## Kinase-associated lipoprotein B (kapB), Bacillus subtilis [Q08429]

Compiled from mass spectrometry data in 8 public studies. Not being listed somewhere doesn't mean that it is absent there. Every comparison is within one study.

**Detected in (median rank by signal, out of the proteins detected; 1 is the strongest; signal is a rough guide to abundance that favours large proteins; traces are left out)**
pellicle biofilm; #910 of 2500 (1 study)
spores and germinating cells; #810 of 1500 (1 study)
cultured cells; #970 of 1700 (6 studies, 810 to 1100)

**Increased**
3% ethanol (60 min) vs untreated [Bacillus subtilis PY79 wild-type cells]: 2.4x (n=3)
3% ethanol (60 min) vs untreated, in stressosome deletion strain [Bacillus subtilis PY79 cells with clean deletion of rsbRA-rsbS and all other stressosome components]: 2.6x (n=3)
3% ethanol (60 min) vs untreated, in rsbRA/rsbS stop-codon strain [Bacillus subtilis PY79 cells with stop codons in rsbRA and rsbS and deletion of other stressosome components]: 2x (n=3)
30 min at 54 °C vs before heat shock, ymcA deletion [Bacillus subtilis cultures grown in LB medium at 37 °C]: 3x (n=3)
32 h vs 8 h of biofilm growth [pellicle biofilm of Bacillus subtilis NCIB 3610]: 1.5x (n=3)